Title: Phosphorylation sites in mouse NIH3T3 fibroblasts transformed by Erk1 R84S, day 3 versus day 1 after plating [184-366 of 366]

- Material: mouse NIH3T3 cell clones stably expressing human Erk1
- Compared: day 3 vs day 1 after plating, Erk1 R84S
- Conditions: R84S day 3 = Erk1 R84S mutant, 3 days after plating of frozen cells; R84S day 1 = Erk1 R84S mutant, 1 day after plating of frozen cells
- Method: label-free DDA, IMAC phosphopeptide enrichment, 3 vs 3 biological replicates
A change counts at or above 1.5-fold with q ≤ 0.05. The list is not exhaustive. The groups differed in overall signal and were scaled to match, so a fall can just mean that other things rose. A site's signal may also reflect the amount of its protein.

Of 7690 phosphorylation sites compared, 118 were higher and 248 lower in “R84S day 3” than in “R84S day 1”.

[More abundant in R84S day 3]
- PAX3- and PAX7-binding protein 1 (Paxbp1 S297) [P58501] [2.3-fold, 3/3 agree]
- Calmodulin-regulated spectrin-associated protein 2 (Camsap2 S1285) [Q8C1B1] [2.3-fold, 3/3 agree]
- RNA polymerase-associated protein LEO1 (Leo1 S280) [Q5XJE5] [2.3-fold, 3/3 agree]
- Receptor expression-enhancing protein 4 (Reep4 S152) [Q8K072] [2.3-fold, 3/3 agree]
- Junctional cadherin 5-associated protein (Jcad S1234) [Q5DTX6] [2.3-fold, 3/3 agree]
- Breast cancer anti-estrogen resistance protein 3 homolog (Bcar3 S271) [Q9QZK2] [2.2-fold, 3/3 agree]
- Prelamin-A/C (Lmna S66) [P48678] [2.2-fold, 3/3 agree]
- Jupiter microtubule associated homolog 1 (Jpt1 S87) [P97825] [2.2-fold, 3/3 agree]
- TBC1 domain family member 22A (Tbc1d22a S166) [Q8R5A6] [2.2-fold, 3/3 agree]
- Endoplasmic reticulum junction formation protein lunapark (Lnpk S411) [Q7TQ95] [2.2-fold, 3/3 agree]
- GPALPP motifs-containing protein 1 (Gpalpp1 S146) [Q69ZC8] [2.2-fold, 3/3 agree]
- GRB10-interacting GYF protein 2 (Gigyf2 S161) [Q6Y7W8] [2.2-fold, 3/3 agree]
- Heterogeneous nuclear ribonucleoprotein M (Hnrnpm S452) [Q9D0E1] [2.2-fold, 3/3 agree]
- Small ubiquitin-related modifier 1 (Sumo1 S2) [P63166] [2.2-fold, 3/3 agree]
- Nucleophosmin (Npm1 S70) [Q61937] [2.2-fold, 3/3 agree]
- Interferon regulatory factor 2-binding protein 2 (Irf2bp2 S343) [E9Q1P8] [2.1-fold, 3/3 agree]
- Alpha-endosulfine (Ensa S67) [P60840] [2.1-fold, 3/3 agree]
- Transcriptional coactivator YAP1 (Yap1 S94) [P46938] [2.1-fold, 3/3 agree]
- Na(+)/H(+) exchange regulatory cofactor NHE-RF1 (Nherf1 S285) [P70441] [2.1-fold, 3/3 agree]
- Protein eva-1 homolog B (Eva1b T88) [Q8K2Y3] [2.1-fold, 3/3 agree]
- Vimentin (Vim S73) [P20152] [2-fold, 3/3 agree]
- B-cell CLL/lymphoma 9-like protein (Bcl9l S21) [Q67FY2] [1.9-fold, 3/3 agree]
- Cyclin-dependent kinase inhibitor 1B (Cdkn1b S10) [P46414] [1.9-fold, 3/3 agree]
- Transcription elongation factor SPT6 (Supt6h T1532 and/or S1535) [Q62383] [1.9-fold, 3/3 agree]
- SWI/SNF complex subunit SMARCC1 (Smarcc1 S800) [P97496] [1.9-fold, 3/3 agree]
- Retinoic acid receptor gamma (Rarg S451) [P18911] [1.8-fold, 3/3 agree]
- Pericentrin (Pcnt S1437) [P48725] [1.8-fold, 3/3 agree]

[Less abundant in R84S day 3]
- TP53-binding protein 1 (Tp53bp1 S763) [P70399] [3.1-fold, 2/2 agree]
- Borealin (Cdca8 S175) [Q8BHX3] [3.1-fold, 3/3 agree]
- ELKS/Rab6-interacting/CAST family member 1 (Erc1 S17) [Q99MI1] [3.1-fold, 2/2 agree]
- Uridine-cytidine kinase-like 1 (Uckl1 S56) [Q91YL3] [3.1-fold, 3/3 agree]
- Protein LTV1 homolog (Ltv1 S17) [Q6NSQ7] [3.1-fold, 3/3 agree]
- Ankyrin repeat and LEM domain-containing protein 2 (Ankle2 S275) [Q6P1H6] [3.1-fold, 2/2 agree]
- CTTNBP2 N-terminal-like protein (Cttnbp2nl S562) [Q99LJ0] [3.1-fold, 3/3 agree]
- Microcephalin (Mcph1 S327) [Q7TT79] [3.1-fold, 3/3 agree]
- Talin-1 (Tln1 S425) [P26039] [3-fold, 3/3 agree]
- SUN domain-containing protein 2 (Sun2 S83) [Q8BJS4] [3-fold, 2/2 agree]
- Phosphatidylinositol 4-kinase alpha (Pi4ka S1439) [E9Q3L2] [3-fold, 3/3 agree]
- Myristoylated alanine-rich C-kinase substrate (Marcks S160) [P26645] [3-fold, 3/3 agree]
- Lymphocyte-specific helicase (Hells S486) [Q60848] [3-fold, 3/3 agree]
- Epidermal growth factor receptor kinase substrate 8 (Eps8 T317) [Q08509] [3-fold, 3/3 agree]
- Anillin (Anln S259) [Q8K298] [3-fold, 3/3 agree]
- Heterogeneous nuclear ribonucleoprotein U-like protein 2 (Hnrnpul2 S183) [Q00PI9] [3-fold, 3/3 agree]
- Sphingomyelin phosphodiesterase 4 (Smpd4 S749) [Q6ZPR5] [2.9-fold, 3/3 agree]
- Pleckstrin homology-like domain family B member 1 (Phldb1 S565) [Q6PDH0] [2.9-fold, 3/3 agree]
- Protein PIMREG (Pimreg S72) [Q8BFY7] [2.9-fold, 3/3 agree]
- Sec1 family domain-containing protein 1 (Scfd1 S300) [Q8BRF7] [2.9-fold, 3/3 agree]
- Oxysterol-binding protein-related protein 11 (Osbpl11 T27) [Q8CI95] [2.9-fold, 3/3 agree]
- Tyrosine-protein kinase ABL1 (Abl1 S569) [P00520] [2.9-fold, 2/2 agree]
- Protein PRRC2B (Prrc2b S806) [Q7TPM1] [2.9-fold, 2/2 agree]
- E3 ubiquitin-protein ligase UHRF1 (Uhrf1 S76) [Q8VDF2] [2.9-fold, 3/3 agree]
- Cell division cycle protein 20 homolog (Cdc20 T70) [Q9JJ66] [2.9-fold, 3/3 agree]
- Proliferation marker protein Ki-67 (Mki67 S125 and/or S128) [E9PVX6] [2.9-fold, 2/2 agree]
- Death-inducer obliterator 1 (Dido1 S657) [Q8C9B9] [2.9-fold, 2/2 agree]
- KH domain-containing, RNA-binding, signal transduction-associated protein 1 (Khdrbs1 S38) [Q60749] [2.9-fold, 3/3 agree]
- Proliferation marker protein Ki-67 (Mki67 T1175) [E9PVX6] [2.9-fold, 3/3 agree]
- Paired mesoderm homeobox protein 1 (Prrx1 S21) [P63013] [2.9-fold, 3/3 agree]
- Retinoic acid-induced protein 3 (Gprc5a S344) [Q8BHL4] [2.9-fold, 3/3 agree]
- Survival motor neuron protein (Smn1 T59) [P97801] [2.9-fold, 3/3 agree]
- Kinesin-like protein KIF20B (Kif20b S1612) [Q80WE4] [2.9-fold, 3/3 agree]
- Lamin-B1 (Lmnb1 T5) [P14733] [2.9-fold, 3/3 agree]
- Lamin-B2 (Lmnb2 S427) [P21619] [2.8-fold, 2/2 agree]
- 28S rRNA (cytosine-C(5))-methyltransferase (Nop2 S767) [Q922K7] [2.8-fold, 2/2 agree]
- P2R1A-PPP2R2A-interacting phosphatase regulator 1 (Pabir1 S73) [Q9DB52] [2.8-fold, 3/3 agree]
- Methyl-CpG-binding protein 2 (Mecp2 S216) [Q9Z2D6] [2.8-fold, 3/3 agree]
- Kinesin-like protein KIF20A (Kif20a S542) [P97329] [2.8-fold, 3/3 agree]
- Nucleoprotein TPR (Tpr S2116) [F6ZDS4] [2.8-fold, 2/2 agree]
- Proliferation marker protein Ki-67 (Mki67 S373) [E9PVX6] [2.8-fold, 2/2 agree]
- RNA-binding protein 42 (Rbm42 S133) [Q91V81] [2.8-fold, 2/2 agree]
- Serine/threonine-protein kinase PAK 1 (Pak1 S204) [O88643] [2.8-fold, 3/3 agree]
- Endoplasmic reticulum transmembrane helix translocase (Atp13a1 S896) [Q9EPE9] [2.8-fold, 3/3 agree]
- Inner centromere protein (Incenp S273) [Q9WU62] [2.8-fold, 3/3 agree]
- Sentrin-specific protease 3 (Senp3 S175) [Q9EP97] [2.8-fold, 2/2 agree]
- NHS-like protein 3 (Nhsl3 S909) [A2A7S8] [2.7-fold, 3/3 agree]
- Transforming growth factor beta-1-induced transcript 1 protein (Tgfb1i1 S186) [Q62219] [2.7-fold, 3/3 agree]
- DISP complex protein LRCH3 (Lrch3 S419) [Q8BVU0] [2.7-fold, 2/2 agree]
- DNA topoisomerase 2-alpha (Top2a S1211) [Q01320] [2.7-fold, 3/3 agree]
- Importin subunit alpha-7 (Kpna6 S6) [O35345] [2.7-fold, 3/3 agree]
- Forkhead box protein M1 (Foxm1 S635) [O08696] [2.7-fold, 3/3 agree]
- Phospholipid phosphatase 3 (Plpp3 S19) [Q99JY8] [2.7-fold, 3/3 agree]
- Rhotekin (Rtkn S520) [Q8C6B2] [2.7-fold, 3/3 agree]
- PC4 and SFRS1-interacting protein (Psip1 T141) [Q99JF8] [2.7-fold, 3/3 agree]
- Arf-GAP with SH3 domain, ANK repeat and PH domain-containing protein 1 (Asap1 S741) [Q9QWY8] [2.7-fold, 2/2 agree]
- Calpastatin (Cast T224) [P51125] [2.7-fold, 3/3 agree]
- Sister chromatid cohesion protein PDS5 homolog B (Pds5b T1121) [Q4VA53] [2.6-fold, 3/3 agree]
- Beta-2-syntrophin (Sntb2 S373) [Q61235] [2.6-fold, 3/3 agree]
- Target of Myb1 membrane trafficking protein (Tom1 T174) [O88746] [2.6-fold, 2/2 agree]
- SH3 and PX domain-containing protein 2A (Sh3pxd2a S1047) [O89032] [2.6-fold, 2/2 agree]
- Protein PRRC2A (Prrc2a S1145) [Q7TSC1] [2.6-fold, 3/3 agree]
- Maternal embryonic leucine zipper kinase (Melk S521) [Q61846] [2.6-fold, 3/3 agree]
- Tuberin (Tsc2 S981) [Q61037] [2.6-fold, 3/3 agree]
- Epidermal growth factor receptor kinase substrate 8 (Eps8 S684) [Q08509] [2.6-fold, 3/3 agree]
- Retinoblastoma-like protein 1 (Rbl1 T384) [Q64701] [2.6-fold, 3/3 agree]
- Myb-binding protein 1A (Mybbp1a T1277) [Q7TPV4] [2.6-fold, 3/3 agree]
- Coiled-coil domain-containing protein 102A (Ccdc102a S12) [Q3TMW1] [2.6-fold, 3/3 agree]
- DNA topoisomerase 2-alpha (Top2a S1388) [Q01320] [2.6-fold, 3/3 agree]
- Eukaryotic translation initiation factor 4E-binding protein 1 (Eif4ebp1 T10) [Q60876] [2.6-fold, 3/3 agree]
- Myb-binding protein 1A (Mybbp1a T1256) [Q7TPV4] [2.6-fold, 3/3 agree]
- Protein TANC2 (Tanc2 S1480) [A2A690] [2.6-fold, 3/3 agree]
- EH domain-binding protein 1-like protein 1 (Ehbp1l1 T278) [Q99MS7] [2.6-fold, 3/3 agree]
- Denticleless protein homolog (Dtl T716) [Q3TLR7] [2.6-fold, 3/3 agree]
- Inner centromere protein (Incenp S72) [Q9WU62] [2.5-fold, 2/2 agree]
- MKI67 FHA domain-interacting nucleolar phosphoprotein (Nifk T261) [Q91VE6] [2.5-fold, 3/3 agree]
- Cytospin-B (Specc1 S847) [Q5SXY1] [2.5-fold, 3/3 agree]
- Arf-GAP with GTPase, ANK repeat and PH domain-containing protein 1 (Agap1 T836) [Q8BXK8] [2.5-fold, 3/3 agree]
- Myb-binding protein 1A (Mybbp1a S1318) [Q7TPV4] [2.5-fold, 3/3 agree]
- Enhancer of mRNA-decapping protein 4 (Edc4 S849) [Q3UJB9] [2.5-fold, 3/3 agree]
- ATPase family AAA domain-containing protein 2 (Atad2 S883) [Q8CDM1] [2.5-fold, 3/3 agree]
- High mobility group protein HMG-I/HMG-Y (Hmga1 T53) [P17095] [2.5-fold, 3/3 agree]
- Pumilio homolog 3 (Pum3 S13) [Q8BKS9] [2.5-fold, 3/3 agree]
- 182 kDa tankyrase-1-binding protein (Tnks1bp1 S178) [P58871] [2.5-fold, 3/3 agree]
- MICAL-like protein 2 (Micall2 S153) [Q3TN34] [2.5-fold, 3/3 agree]
- Ribonucleoside-diphosphate reductase subunit M2 (Rrm2 S20) [P11157] [2.5-fold, 3/3 agree]
- Inner centromere protein (Incenp S147) [Q9WU62] [2.5-fold, 2/2 agree]
- Bromodomain adjacent to zinc finger domain protein 1A (Baz1a S284) [O88379] [2.5-fold, 3/3 agree]
- Tyrosine-protein phosphatase non-receptor type 14 (Ptpn14 S593) [Q62130] [2.5-fold, 3/3 agree]
- TANK-binding kinase 1-binding protein 1 (Tbkbp1 S120) [A2A9T0] [2.4-fold, 3/3 agree]
- Spectrin beta chain, non-erythrocytic 1 (Sptbn1 S2357) [Q62261] [2.4-fold, 3/3 agree]
- Rho guanine nucleotide exchange factor 25 (Arhgef25 S540) [Q9CWR0] [2.4-fold, 3/3 agree]
- Non-histone chromosomal protein HMG-14 (Hmgn1 S20) [P18608] [2.4-fold, 3/3 agree]
- Serine/threonine-protein kinase PAK 1 (Pak1 T212) [O88643] [2.4-fold, 3/3 agree]
- Fos-related antigen 1 (Fosl1 S74) [P48755] [2.4-fold, 2/2 agree]
- Protein diaphanous homolog 3 (Diaph3 S1072) [Q9Z207] [2.4-fold, 2/2 agree]
- Desumoylating isopeptidase 1 (Desi1 S25) [Q9CQT7] [2.4-fold, 3/3 agree]
- Drebrin-like protein (Dbnl S291) [Q62418] [2.4-fold, 3/3 agree]
- Glycogen synthase kinase-3 beta (Gsk3b S9) [Q9WV60] [2.4-fold, 3/3 agree]
- 28 kDa heat- and acid-stable phosphoprotein (Pdap1 S176) [Q3UHX2] [2.4-fold, 3/3 agree]
- Targeting protein for Xklp2 (Tpx2 S737) [A2APB8] [2.4-fold, 3/3 agree]
- Tyrosine-protein phosphatase non-receptor type 14 (Ptpn14 S646) [Q62130] [2.4-fold, 3/3 agree]
- Cytoplasmic dynein 1 light intermediate chain 1 (Dync1li1 S421) [Q8R1Q8] [2.4-fold, 3/3 agree]
- Coiled-coil domain-containing protein 86 (Ccdc86 S283) [Q9JJ89] [2.4-fold, 3/3 agree]
- Nuclear receptor subfamily 2 group C member 2 (Nr2c2 S19) [P49117] [2.4-fold, 3/3 agree]
- CTD small phosphatase-like protein 2 (Ctdspl2 S13) [Q8BG15] [2.4-fold, 3/3 agree]
- LysM and putative peptidoglycan-binding domain-containing protein 2 (Lysmd2 S5) [Q9D7V2] [2.4-fold, 2/2 agree]
- Nuclear pore complex protein Nup133 (Nup133 S71) [Q8R0G9] [2.3-fold, 3/3 agree]
- Lamina-associated polypeptide 2, isoforms alpha/zeta (Tmpo S308) [Q61033] [2.3-fold, 3/3 agree]
- Phospholipid transfer protein C2CD2L (C2cd2l S660) [Q80X80] [2.3-fold, 2/2 agree]
- Ankycorbin (Rai14 S914) [Q9EP71] [2.3-fold, 3/3 agree]
- Jupiter microtubule associated homolog 2 (Jpt2 S97) [Q6PGH2] [2.3-fold, 3/3 agree]
- Band 4.1-like protein 1 (Epb41l1 S510) [Q9Z2H5] [2.3-fold, 3/3 agree]
- Ran GTPase-activating protein 1 (Rangap1 T411) [P46061] [2.3-fold, 3/3 agree]
- Prelamin-A/C (Lmna S652) [P48678] [2.3-fold, 3/3 agree]
- Prelamin-A/C (Lmna S653) [P48678] [2.3-fold, 3/3 agree]
- Serine/threonine-protein kinase MARK2 (Mark2 S453) [Q05512] [2.3-fold, 3/3 agree]
- Cytoplasmic dynein 1 light intermediate chain 2 (Dync1li2 S407) [Q6PDL0] [2.3-fold, 2/2 agree]
- MAP7 domain-containing protein 1 (Map7d1 S460) [A2AJI0] [2.2-fold, 3/3 agree]
- Retinoblastoma-like protein 1 (Rbl1 S640) [Q64701] [2.2-fold, 3/3 agree]
- AP-1 complex subunit mu-1 (Ap1m1 T152) [P35585] [2.2-fold, 3/3 agree]
- Centrosomal protein of 170 kDa (Cep170 S1188) [Q6A065] [2.2-fold, 3/3 agree]
- Torsin-1A-interacting protein 1 (Tor1aip1 S140) [Q921T2] [2.2-fold, 3/3 agree]
- Sphingosine-1-phosphate phosphatase 1 (Sgpp1 S65) [Q9JI99] [2.2-fold, 3/3 agree]
- Stromal interaction molecule 2 (Stim2 S523) [P83093] [2.2-fold, 3/3 agree]
- Inner centromere protein (Incenp T215 and/or S218) [Q9WU62] [2.2-fold, 3/3 agree]
- Chromosome alignment-maintaining phosphoprotein 1 (Champ1 S394) [Q8K327] [2.2-fold, 3/3 agree]
- Microtubule-associated protein 4 (Map4 S798) [P27546] [2.1-fold, 3/3 agree]
- MAP/microtubule affinity-regulating kinase 3 (Mark3 S469) [Q03141] [2.1-fold, 3/3 agree]
- Protein ELYS (Ahctf1 S1792) [Q8CJF7] [2.1-fold, 3/3 agree]
- AP2-associated protein kinase 1 (Aak1 T389) [Q3UHJ0] [2.1-fold, 3/3 agree]
- Cyclin-dependent kinase 1 (Cdk1 T161) [P11440] [2.1-fold, 3/3 agree]
- Pyridoxal-dependent decarboxylase domain-containing protein 1 (Pdxdc1 S748) [Q99K01] [2.1-fold, 3/3 agree]
- Filamin-B (Flnb S983) [Q80X90] [2.1-fold, 3/3 agree]
- Rho GTPase-activating protein 32 (Arhgap32 S892) [Q811P8] [2.1-fold, 3/3 agree]
- Alpha-parvin (Parva S8) [Q9EPC1] [2.1-fold, 3/3 agree]
- Rho GTPase-activating protein 11A (Arhgap11a S655) [Q80Y19] [2.1-fold, 3/3 agree]
- ADP-ribosylation factor GTPase-activating protein 3 (Arfgap3 S331) [Q9D8S3] [2.1-fold, 3/3 agree]
- Serine/arginine repetitive matrix protein 2 (Srrm2 S2224) [Q8BTI8] [2.1-fold, 3/3 agree]
- SURP and G-patch domain-containing protein 1 (Sugp1 S134) [Q8CH02] [2.1-fold, 3/3 agree]
- Aminoacyl tRNA synthase complex-interacting multifunctional protein 1 (Aimp1 S107) [P31230] [2-fold, 3/3 agree]
- B-cell CLL/lymphoma 9-like protein (Bcl9l S102) [Q67FY2] [2-fold, 3/3 agree]
- ATP-dependent RNA helicase DDX50 (Ddx50 S85) [Q99MJ9] [2-fold, 3/3 agree]
- Lamina-associated polypeptide 2, isoforms beta/delta/epsilon/gamma (Tmpo T278) [Q61029] [2-fold, 3/3 agree]
- Nuclear ubiquitous casein and cyclin-dependent kinase substrate 1 (Nucks1 T179) [Q80XU3] [2-fold, 3/3 agree]
- Nucleoprotein TPR (Tpr S1259) [F6ZDS4] [2-fold, 3/3 agree]
- Sister chromatid cohesion protein PDS5 homolog A (Pds5a T1207) [Q6A026] [2-fold, 3/3 agree]
- BAR/IMD domain-containing adapter protein 2-like 1 (Baiap2l1 S421) [Q9DBJ3] [2-fold, 3/3 agree]
- Dedicator of cytokinesis protein 7 (Dock7 S1305) [Q8R1A4] [1.9-fold, 3/3 agree]
- Afadin (Afdn S1795) [Q9QZQ1] [1.9-fold, 3/3 agree]
- TBC1 domain family member 10B (Tbc1d10b S664) [Q8BHL3] [1.9-fold, 3/3 agree]
- 1-phosphatidylinositol 3-phosphate 5-kinase (Pikfyve S307) [Q9Z1T6] [1.8-fold, 3/3 agree]
- Retinoblastoma-like protein 1 (Rbl1 T385) [Q64701] [1.8-fold, 3/3 agree]
- Translocation protein SEC62 (Sec62 T158) [Q8BU14] [1.8-fold, 3/3 agree]
- Plectin (Plec S1443) [Q9QXS1] [1.8-fold, 3/3 agree]
- Dual specificity mitogen-activated protein kinase kinase 2 (Map2k2 S295) [Q63932] [1.7-fold, 3/3 agree]